Mesocricetus auratus Ctsa Carboxypeptidase [A0A1U7R0N9]

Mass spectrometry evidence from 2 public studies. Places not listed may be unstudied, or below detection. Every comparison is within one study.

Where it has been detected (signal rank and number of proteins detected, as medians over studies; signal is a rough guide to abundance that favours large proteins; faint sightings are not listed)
  BHK-21 cells | no. 410 of 7000 (1 study)
  inferior colliculus | no. 3100 of 5000 (1 study)

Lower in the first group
  4 °C cold exposure vs 37 °C, in hamster BHK-21 fibroblast cells: 2.2-fold (n=4)